# Os09g0535000 protein (P0569E11.2-1), Oryza sativa

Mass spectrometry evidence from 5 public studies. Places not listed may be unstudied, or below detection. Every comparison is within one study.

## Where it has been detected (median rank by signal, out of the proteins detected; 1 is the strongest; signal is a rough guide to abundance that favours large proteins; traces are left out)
- seedling — rank 63 of 4200 (1 study)
- leaf — rank 110 of 7700 (4 studies, 46 to 230)
- seed — rank 1000 of 6000 (1 study)

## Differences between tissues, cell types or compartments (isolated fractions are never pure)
- seed vs leaf, in Oryza sativa: 3.6x lower (n=3)